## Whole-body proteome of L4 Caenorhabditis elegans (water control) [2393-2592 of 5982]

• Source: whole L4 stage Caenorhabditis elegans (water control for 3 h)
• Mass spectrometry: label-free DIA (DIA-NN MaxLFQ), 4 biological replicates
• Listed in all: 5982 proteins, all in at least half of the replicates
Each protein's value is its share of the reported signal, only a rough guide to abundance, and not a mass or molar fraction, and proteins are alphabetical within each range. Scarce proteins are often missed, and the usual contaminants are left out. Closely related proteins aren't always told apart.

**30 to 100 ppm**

| Gene or accession | Name |
| --- | --- |
| acl-1 | Putative 1-acyl-sn-glycerol-3-phosphate acyltransferase acl-1 |
| acox-3 | Acyl-coenzyme A oxidase acox-3 |
| B0001.4 | Probable uridine-cytidine kinase |
| B0238.10 | N-acetyltransferase domain-containing protein |
| B0280.9 | U3 small nucleolar RNA-associated protein 18 homolog |
| B0495.9 | Uncharacterized protein B0495.9 |
| BE0003N10.1 | Polyribonucleotide nucleotidyltransferase |
| blos-9 | BLOC-1-related complex subunit 8 homolog |
| C02B10.3 | EGF-like domain-containing protein C02B10.3 |
| C04H5.1 | Multifunctional methyltransferase subunit TRM112-like protein |
| C05D12.3a | EGF-like domain-containing protein |
| C06H2.6a |  |
| C11E4.1 | Glutathione peroxidase |
| C15H11.4 |  |
| C24A11.8c | FERM domain-containing protein |
| C25H3.14 | 4HBT domain-containing protein |
| C26E6.11 | Cob_adeno_trans domain-containing protein |
| C27F2.4 |  |
| C28C12.7b |  |
| C28D4.2a | Choline kinase A1 |
| C31H1.6a |  |
| C35B8.1 | Col_cuticle_N domain-containing protein |
| C35D10.6 | Aldo_ket_red domain-containing protein |
| C38C10.2 | Uncharacterized transporter slc-17.2 |
| C39D10.8a | DUF4440 domain-containing protein |
| C44B7.11 | Putative endoplasmic reticulum metallopeptidase 1-B |
| C45E5.1 |  |
| C47B2.9 | S4 domain-containing protein |
| C49A9.9a |  |
| C53D6.7 | Galectin |
| C54D1.4 | Aldedh domain-containing protein |
| C55A6.6 |  |
| CD4.2 |  |
| cpr-1 | Gut-specific cysteine proteinase |
| D1044.1 | Uncharacterized kinase-like protein D1044.1 |
| D1046.1a |  |
| D1069.2a | Transgelin |
| D2030.3 |  |
| dcaf-1 | DDB1- and CUL4-associated factor homolog 1 |
| dhfr-1 | Putative dihydrofolate reductase |
| dhp-1 | Dihydropyrimidinase 1 |
| dnj-2 | DnaJ homolog dnj-2 |
| dss-1 | Probable 26S proteasome complex subunit dss-1 |
| egal-1 | Egalitarian protein homolog |
| eif-2Bgamma | Translation initiation factor eIF2B subunit gamma |
| emb-5 | Suppressor of Ty 6 homolog |
| exc-4 | Chloride intracellular channel exc-4 |
| exos-2 | Exosome complex component RRP4 homolog |
| F08F3.3 | Ammonium_transp domain-containing protein |
| F09F7.3 | DNA-directed RNA polymerase subunit beta |
| F09G8.7 | Uncharacterized protein F09G8.7 |
| F25B4.5 |  |
| F25H5.3a | Pyruvate kinase |
| F28H1.4a | MARVEL domain-containing protein |
| F30A10.6 | SAC domain-containing protein |
| F32D8.5a |  |
| F33G12.5 | GOLGA2L5 domain-containing protein |
| F37B1.1 |  |
| F41E6.4a | SMK-1 domain-containing protein |
| F41G3.14 | Ribosomal RNA-processing protein 43 |
| F42G8.11 | MARVEL domain-containing protein |
| F49E8.4 | Cytidine deaminase |
| F53C3.13e | acidPPc domain-containing protein |
| F53F10.5 |  |
| F53G2.12a | Complex1_LYR_dom domain-containing protein |
| F55F8.3 | Periodic tryptophan protein 2 homolog |
| F56A3.3a |  |
| F56C9.6a |  |
| F57C12.5b |  |
| F59G1.3 | Vacuolar protein sorting-associated protein 35 |
| fce-1 | CAAX prenyl protease 1 homolog |
| glod-4 | Glyoxalase 1 |
| H14N18.1a | BAG domain-containing protein |
| H40L08.1 |  |
| H43I07.3a | Dolichyl-phosphate beta-glucosyltransferase |
| hcf-1 | Host cell factor homolog hcf-1 |
| him-1 | Structural maintenance of chromosomes protein 1 |
| hmg-5 | HMG box-containing protein 5 |
| ife-4 | Eukaryotic translation initiation factor 4E-4 |
| ipp-5 | Probable type I inositol 1,4,5-trisphosphate 5-phosphatase |
| isw-1 | Chromatin-remodeling complex ATPase chain isw-1 |
| jmjc-1 | Bifunctional lysine-specific demethylase and histidyl-hydroxylase NO66 |
| K07B1.5a | PlsC domain-containing protein |
| K09B11.9a |  |
| K11D12.3a | 7TM GPCR, serpentine receptor class r (Str) |
| leo-1 | RNA polymerase-associated protein LEO1 |
| let-858 | Pre-mRNA-splicing factor CWC22 homolog |
| luc-7L | LUC7-related splicing factor homolog |
| M01B12.3 | Actin-related protein 2\/3 complex subunit 5 |
| M04B2.4 | DAO domain-containing protein |
| M88.7 |  |
| mrpl-49 | Large ribosomal subunit protein mL49 |
| mup-4 | Transmembrane matrix receptor MUP-4 |
| nas-37 | Zinc metalloproteinase nas-37 |
| ndx-4 | Bis(5'-nucleosyl)-tetraphosphatase [asymmetrical] |
| nrf-5 | Nose resistant to fluoxetine protein 5 |
| par-1 | Serine/threonine-protein kinase par-1 |
| pho-1 | Intestinal acid phosphatase |
| pkc-1 | Protein kinase C-like 1B |
| plk-1 | Serine/threonine-protein kinase plk-1 |
| png-1 | Peptide-N(4)-(N-acetyl-beta-glucosaminyl)asparagine amidase |
| pps-1 | Bifunctional 3'-phosphoadenosine 5'-phosphosulfate synthase pps-1 |
| pro-2 | Nucleolar complex protein 2 homolog |
| ptc-3 | Protein patched homolog 3 |
| pxn-2 | Peroxidasin homolog pxn-2 |
| pycr-4 | Putative pyrroline-5-carboxylate reductase 4 |
| R04B5.5 | Sorbitol dehydrogenase |
| R06A4.4a | Importin N-terminal domain-containing protein |
| R07H5.3a | NADH dehydrogenase [ubiquinone] 1 alpha subcomplex assembly factor 3 |
| R08E3.1a |  |
| R09F10.1 |  |
| R11H6.5 | DZF domain-containing protein |
| R12E2.9 | Innexin |
| R90.2 |  |
| rab-6.1 | Ras-related protein rab-6.1 |
| rfc-4 | Replication factor C subunit 4 |
| rnst-2 | Ribonuclease T2 protein rnst-2 |
| rrp-1 | Ribosomal RNA processing protein 1 homolog |
| rrp-8 | Ribosomal RNA-processing protein 8 |
| sel-11 | E3 ubiquitin-protein ligase hrd-1 |
| sftb-6 | Splicing factor 3B subunit 6-like protein |
| snap-29 | Soluble NSF attachment protein 29 |
| soc-2 | Leucine-rich repeat protein soc-2 |
| spk-1 | Serine/threonine-protein kinase spk-1 |
| srf-3 | UDP-galactose/UDP-N-acetylglucosamine transporter srf-3 |
| swsn-7 | SWI/SNF chromatin remodeling complex subunit swsn-7 |
| syx-5 | Putative syntaxin-5 |
| T01G1.3 | WD_REPEATS_REGION domain-containing protein |
| T02C12.1 |  |
| T02D1.5 |  |
| T06D8.5 |  |
| T06D8.9 | Store-operated calcium entry-associated regulatory factor |
| T10G3.6a | U6 snRNA-associated Sm-like protein LSm2 |
| T12D8.9a |  |
| T13C2.6a | EGF-like domain-containing protein |
| T16G12.1 | Putative aminopeptidase-2 |
| T19B10.4a |  |
| T22B11.4a | Protein kinase domain-containing protein |
| T24A6.20 | Acetyltransf_18 domain-containing protein |
| T25B9.1 | Aminotran_1_2 domain-containing protein |
| T26A5.3 | Complex I-49kD |
| T26G10.1 | Putative ATP-dependent RNA helicase T26G10.1 |
| T27F2.1 | Uncharacterized protein T27F2.1 |
| tag-131 | Neuferricin homolog |
| tbg-1 | Tubulin gamma chain |
| tut-1 | Cytoplasmic tRNA 2-thiolation protein 1 |
| ubxn-4 | UBX domain-containing protein 4 |
| ubxn-6 | UBX domain-containing protein 6 |
| ula-1 | NEDD8-activating enzyme E1 regulatory subunit |
| unc-50 | Protein unc-50 |
| unc-85 | Probable histone chaperone asf-1 |
| vit-6 | Vitellogenin-6 |
| vrk-1 | Serine/threonine-protein kinase VRK1 |
| W02D9.2b | Protein YIPF |
| W03B1.4a | Serine--tRNA ligase |
| W09C3.4 | Probable DNA-directed RNA polymerase III subunit RPC6 |
| wrt-4 | Warthog protein 4 |
| Y104H12D.3a |  |
| Y105C5B.5a | DUF4440 domain-containing protein |
| Y105E8A.25b | DH domain-containing protein |
| Y105E8A.4 |  |
| Y106G6H.5 |  |
| Y116A8C.28c | Carbonic anhydrase |
| Y116A8C.36a |  |
| Y14H12B.1a |  |
| Y18H1A.4 |  |
| Y23H5B.6a | RNA helicase |
| Y38A10A.7 | N-alpha-acetyltransferase 40 |
| Y38F2AR.7 | AAA domain-containing protein |
| Y39A3CL.4a | TLDc domain-containing protein |
| Y39G8C.1 | 5'-3' exoribonuclease 1 |
| Y40B10A.6 |  |
| Y41E3.11a | B30.2\/SPRY domain-containing protein |
| Y44F5A.1 | WD repeat-containing protein 55 |
| Y45G5AL.1a |  |
| Y46G5A.12 |  |
| Y46G5A.21 | PlsC domain-containing protein |
| Y47D9A.1a | NTP_transferase domain-containing protein |
| Y47H9C.7 |  |
| Y48G1A.4 |  |
| Y51H7C.13a |  |
| Y54E10BR.4 | RNA-binding protein NOB1 |
| Y54G11A.3 | RNA helicase |
| Y59A8B.8 |  |
| Y62E10A.10 | ER membrane protein complex subunit 3 |
| Y62E10A.6 | NADPH:adrenodoxin oxidoreductase, mitochondrial |
| Y65B4BR.3 | SSD domain-containing protein |
| Y69A2AR.16a |  |
| Y71G12B.11f | Talin_middle domain-containing protein |
| Y77E11A.11a | Calpain catalytic domain-containing protein |
| Y87G2A.13 |  |
| Y87G2A.6 | PPIase cyclophilin-type domain-containing protein |
| ZK1025.2 |  |
| ZK1127.5 | Probable RNA 3'-terminal phosphate cyclase-like protein |
| ZK1248.3a |  |
| ZK228.4b | N-acetyltransferase domain-containing protein |
| ZK265.2 | Col_cuticle_N domain-containing protein |
| ZK546.2a |  |
| ZK686.2 | Putative ATP-dependent RNA helicase ZK686.2 |
| zwl-1 | Protein zwilch homolog |